== Protein changes in human BE(2)-C neuroblastoma cells treated with MitoQ plus DPI ==

MYCN-amplified BE(2)-C neuroblastoma cells were treated for 24 h with the mitochondria-targeted antioxidant MitoQ together with DPI, a flavoenzyme and complex I inhibitor, each at half its single-agent IC50, and compared with vehicle-treated cells.

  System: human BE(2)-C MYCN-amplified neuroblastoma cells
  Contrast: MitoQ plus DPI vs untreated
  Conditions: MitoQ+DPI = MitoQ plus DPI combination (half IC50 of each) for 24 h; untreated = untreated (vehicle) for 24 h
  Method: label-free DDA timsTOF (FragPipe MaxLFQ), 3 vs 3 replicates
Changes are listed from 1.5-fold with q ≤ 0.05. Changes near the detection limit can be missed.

Of 3232 proteins tested, 1 was higher and 1 lower in “MitoQ+DPI” than in “untreated”.

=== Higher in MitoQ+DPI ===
HMGCR (3-hydroxy-3-methylglutaryl-coenzyme A reductase) [P04035]: 2.8×, 3/3 agree.

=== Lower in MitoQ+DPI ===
RRM2 (Ribonucleoside-diphosphate reductase subunit M2) [P31350]: 1.8×, 3/3 agree.

HMG-CoA reductase, which controls cholesterol synthesis, rises, and RRM2, needed for DNA synthesis, falls.